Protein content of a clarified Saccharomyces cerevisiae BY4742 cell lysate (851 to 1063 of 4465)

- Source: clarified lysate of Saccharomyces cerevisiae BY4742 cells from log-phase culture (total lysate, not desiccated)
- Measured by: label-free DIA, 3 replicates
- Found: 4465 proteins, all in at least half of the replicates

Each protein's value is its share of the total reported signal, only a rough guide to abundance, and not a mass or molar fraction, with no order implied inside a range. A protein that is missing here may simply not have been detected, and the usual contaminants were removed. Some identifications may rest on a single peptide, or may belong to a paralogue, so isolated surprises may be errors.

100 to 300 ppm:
- ARS-binding factor 2, mitochondrial (ABF2)
- tRNA(Thr) (cytosine(32)-N(3))-methyltransferase (ABP140)
- AMP deaminase (AMD1)
- D-arabinose dehydrogenase [NAD(P)+] heavy chain (ARA1)
- Trafficking protein particle complex subunit BET3 (BET3)
- Protein BFR2 (BFR2)
- Protein CAJ1 (CAJ1)
- Cyclin-dependent kinase 1 (CDC28)
- General negative regulator of transcription subunit 1 (CDC39)
- Cell division control protein 42 (CDC42)
- EKC/KEOPS complex subunit CGI121 (CGI121)
- Casein kinase II subunit beta (CKB1)
- Coronin-like protein (CRN1)
- Exosome complex component CSL4 (CSL4)
- Phosphatidylinositol transfer protein CSR1 (CSR1)
- Cu(2+) suppressing and bleomycin sensitive protein 1 (CUB1)
- Stress protein DDR48 (DDR48)
- Peroxiredoxin DOT5 (DOT5)
- Long-chain-fatty-acid--CoA ligase 4 (FAA4)
- 1,3-beta-glucanosyltransferase GAS5 (GAS5)
- Translation initiation factor eIF2B subunit alpha (GCN3)
- Aminomethyltransferase, mitochondrial (GCV1)
- Hydroxyacylglutathione hydrolase, cytoplasmic isozyme (GLO2)
- Porphobilinogen deaminase (HEM3)
- Protein arginine N-methyltransferase 1 (HMT1)
- Mitogen-activated protein kinase HOG1 (HOG1)
- Protein ISD11 (ISD11)
- Dihydrolipoyllysine-residue succinyltransferase component of 2-oxoglutarate dehydrogenase complex, mitochondrial (KGD2)
- Beta-glucan synthesis-associated protein KRE6 (KRE6)
- Saccharopine dehydrogenase [NAD(+), L-lysine-forming] (LYS1)
- Ribosome biogenesis protein MAK21 (MAK21)
- Folylpolyglutamate synthase (MET7)
- S-methyl-5'-thioadenosine phosphorylase (MEU1)
- Protein MLP1 (MLP1)
- ATP-dependent RNA helicase DOB1 (MTR4)
- Myosin-5 (MYO5)
- Nuclear polyadenylated RNA-binding protein NAB2 (NAB2)
- Nuclear polyadenylated RNA-binding protein 3 (NAB3)
- NADPH--cytochrome P450 reductase (NCP1)
- ATP-dependent (S)-NAD(P)H-hydrate dehydratase (NNR2)
- Nucleolar protein 13 (NOP13)
- Protein NRD1 (NRD1)
- Lon protease homolog, mitochondrial (PIM1)
- Saccharolysin (PRD1)
- Ribose-phosphate pyrophosphokinase 2 (PRS2)
- Ribose-phosphate pyrophosphokinase 4 (PRS4)
- Ribose-phosphate pyrophosphokinase 5 (PRS5)
- Peroxiredoxin PRX1, mitochondrial (PRX1)
- tRNA pseudouridine synthase 4 (PUS4)
- Pyruvate carboxylase 1 (PYC1)
- Replication factor A protein 1 (RFA1)
- DNA-directed RNA polymerase I subunit RPA34 (RPA34)
- DNA-directed RNA polymerase III subunit RPC1 (RPO31)
- Small ribosomal subunit protein eS28B (RPS28B)
- Exosome complex component RRP4 (RRP4)
- Protein SCD6 (SCD6)
- Alpha-soluble NSF attachment protein (SEC17)
- Vesicular-fusion protein SEC18 (SEC18)
- Phosphoserine phosphatase (SER2)
- Small nuclear ribonucleoprotein G (SMX2)
- 6-phosphogluconolactonase-like protein 1 (SOL1)
- Signal recognition particle subunit SRP14 (SRP14)
- Suppressor of yeast profilin deletion (SYP1)
- Transcription initiation factor TFIID subunit 14 (TAF14)
- Tricalbin-3 (TCB3)
- Mitochondrial import inner membrane translocase subunit TIM13 (TIM13)
- Translation machinery-associated protein 20 (TMA20)
- cAMP-dependent protein kinase type 3 (TPK3)
- tRNA (guanine-N(7)-)-methyltransferase (TRM8)
- Ubiquitin carboxyl-terminal hydrolase 14 (UBP14)
- Vitamin H transporter (VHT1)
- Putative carboxymethylenebutenolidase (YDL086W)
- Eukaryotic translation initiation factor 2A (YGR054W)
- Probable pseudouridine-5'-phosphatase YKL033W-A (YKL033W-A)
- Probable dipeptidyl peptidase 3 (YOL057W)

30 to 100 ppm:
- Protein AIM7 (AIM7)
- Potassium-activated aldehyde dehydrogenase, mitochondrial (ALD4)
- Alanine aminotransferase, mitochondrial (ALT1)
- Aromatic amino acid aminotransferase 2 (ARO9)
- Protein BCH1 (BCH1)
- Protein BCP1 (BCP1)
- (R,R)-butanediol dehydrogenase (BDH1)
- Phosphopantothenate--cysteine ligase CAB2 (CAB2)
- CCR4-Not complex 3'-5'-exoribonuclease subunit Ccr4 (CCR4)
- Hsp90 co-chaperone Cdc37 (CDC37)
- Cell division control protein 53 (CDC53)
- Cell division control protein 73 (CDC73)
- Chitin biosynthesis protein CHS5 (CHS5)
- Casein kinase II subunit alpha' (CKA2)
- Cyclin-dependent kinases regulatory subunit (CKS1)
- Importin alpha re-exporter (CSE1)
- Mannosyl-oligosaccharide glucosidase (CWH41)
- Cytochrome c isoform 1 (CYC1)
- ATP-dependent RNA helicase DBP8 (DBP8)
- m7GpppX diphosphatase (DCS1)
- Dynamin-related protein DNM1 (DNM1)
- Protein DOA1 (DOA1)
- Ubiquitin carboxyl-terminal hydrolase 4 (DOA4)
- 2-deoxyglucose-6-phosphate phosphatase 2 (DOG2)
- Proteasome component ECM29 (ECM29)
- Mevalonate kinase (ERG12)
- Squalene synthase ERG9 (ERG9)
- Protein ERP1 (ERP1)
- Protein disulfide-isomerase EUG1 (EUG1)
- Family of serine hydrolases 1 (FSH1)
- Polynucleotide 5'-hydroxyl-kinase GRC3 (GRC3)
- Monothiol glutaredoxin-5, mitochondrial (GRX5)
- Glutathione synthetase GSH2 (GSH2)
- Elongation factor 3B (HEF3)
- 5-aminolevulinate synthase, mitochondrial (HEM1)
- Histidinol-phosphate aminotransferase (HIS5)
- Heat shock protein 78, mitochondrial (HSP78)
- U3 small nucleolar ribonucleoprotein protein IMP4 (IMP4)
- Serine/threonine-protein kinase KIC1 (KIC1)
- LAS seventeen-binding protein 1 (LSB1)
- Homoaconitase, mitochondrial (LYS4)
- Protein MAK11 (MAK11)
- Protein MAK16 (MAK16)
- Methylenetetrahydrofolate reductase 1 (MET12)
- Sulfite reductase [NADPH] subunit beta (MET5)
- Post-transcriptional regulator MKT1 (MKT1)
- Protein MLP2 (MLP2)
- Alpha-1,2-mannosyltransferase MNN5 (MNN5)
- Large ribosomal subunit protein bL12m (MNP1)
- Multiple RNA-binding domain-containing protein 1 (MRD1)
- RNA-binding protein MRN1 (MRN1)
- Small ribosomal subunit protein uS12m (MRPS12)
- NifU-like protein, mitochondrial (NFU1)
- 60S ribosome subunit biogenesis protein NIP7 (NIP7)
- Nucleolar complex protein 2 (NOC2)
- Nucleolar GTP-binding protein 2 (NOG2)
- Nucleoporin NSP1 (NSP1)
- Nucleoporin NUP2 (NUP2)
- Nucleus-vacuole junction protein 2 (NVJ2)
- 5-oxoprolinase (OXP1)
- Deadenylation-dependent mRNA-decapping factor PAT1 (PAT1)
- EKC/KEOPS complex subunit PCC1 (PCC1)
- Saccharopepsin (PEP4)
- Prefoldin subunit 1 (PFD1)
- Acid phosphatase PHO11 (PHO11/PHO12)
- Repressible acid phosphatase (PHO5)
- Inorganic phosphate transporter PHO84 (PHO84)
- RNA-binding protein PIN4 (PIN4)
- Calcium-transporting ATPase 1 (PMR1)
- Purine nucleoside phosphorylase (PNP1)
- rDNA transcriptional regulator POL5 (POL5)
- Serine/threonine-protein phosphatase T (PPT1)
- PMA1 stabilization in the Golgi protein 1 (PSG1)
- Pumilio homology domain family member 6 (PUF6)
- tRNA pseudouridine synthase 1 (PUS1)
- Delta-1-pyrroline-5-carboxylate dehydrogenase, mitochondrial (PUT2)
- Periodic tryptophan protein 2 (PWP2)
- Ribokinase (RBK1)
- GTP-binding protein RHO3 (RHO3)
- Pre-rRNA-processing protein RIX1 (RIX1)
- [PIN+] prion protein RNQ1 (RNQ1)
- DNA-directed RNA polymerase I subunit RPA12 (RPA12)
- DNA-directed RNA polymerase II subunit RPB4 (RPB4)
- Large ribosomal subunit protein eL13A (RPL13A)
- 26S proteasome regulatory subunit RPN13 (RPN13)
- Small ribosomal subunit protein eS26B (RPS26B)
- Ribosome quality control complex subunit 2 (RQC2)
- Ribosomal RNA-processing protein 15 (RRP15)
- Exosome complex component RRP43 (RRP43)
- Chromatin structure-remodeling complex protein RSC8 (RSC8)
- Retrograde regulation protein 2 (RTG2)
- Pre-mRNA-splicing factor SAD1 (SAD1)
- Alpha-agglutinin (SAG1)
- Probable family 17 glucosidase SCW4 (SCW4)
- Ribosome maturation protein SDO1 (SDO1)
- Protein phosphatase 1 regulatory subunit SDS22 (SDS22)
- COPII coat assembly protein SEC16 (SEC16)
- Nucleoporin SEH1 (SEH1)
- Phosphatidylinositol transfer protein SFH5 (SFH5)
- Small nuclear ribonucleoprotein Sm D2 (SMD2)
- Cell wall assembly regulator SMI1 (SMI1)
- 6-phosphogluconolactonase-like protein 2 (SOL2)
- Transcription factor SPN1 (SPN1)
- Signal recognition particle subunit SRP21 (SRP21)
- Protein SSD1 (SSD1)
- Ribosome biogenesis protein SSF1 (SSF1)
- A-factor-processing enzyme (STE23)
- Importin beta SMX1 (SXM1)
- Alpha N-terminal protein methyltransferase 1 (TAE1)
- Mitochondrial import inner membrane translocase subunit TIM9 (TIM9)
- DNA topoisomerase 2 (TOP2)
- tRNA (guanine-N(7)-)-methyltransferase non-catalytic subunit TRM82 (TRM82)
- Anthranilate phosphoribosyltransferase (TRP4)
- Trafficking protein particle complex III-specific subunit 85 (TRS85)
- Thioredoxin-3, mitochondrial (TRX3)
- Pre-rRNA-processing protein TSR2 (TSR2)
- Ubiquitin carboxyl-terminal hydrolase 1 (UBP1)
- CTP synthase 2 (URA8)
- Nucleolar pre-ribosomal-associated protein 1 (URB1)
- U3 small nucleolar RNA-associated protein 10 (UTP10)
- U3 small nucleolar RNA-associated protein 14 (UTP14)
- U3 small nucleolar RNA-associated protein 20 (UTP20)
- U3 small nucleolar RNA-associated protein 22 (UTP22)
- Inositol hexakisphosphate and diphosphoinositol-pentakisphosphate kinase (VIP1)
- Vacuolar transporter chaperone complex subunit 1 (VTC1)
- Putative magnesium-dependent phosphatase YER134C (YER134C)
- Putative uncharacterized oxidoreductase YGL039W (YGL039W)
- Uncharacterized protein YGL082W (YGL082W)
- Uncharacterized protein YJR142W (YJR142W)
- Uncharacterized protein YLR363W-A (YLR363W-A)
- Uncharacterized protein YML079W (YML079W)
- Uncharacterized protein YMR074C (YMR074C)
- Uncharacterized protein YNL208W (YNL208W)
- Uncharacterized protein YOL098C (YOL098C)
- Protein YOP1 (YOP1)
- GTP-binding protein YPT52 (YPT52)
- ADP-ribose pyrophosphatase (YSA1)
- Ribosome biogenesis protein YTM1 (YTM1)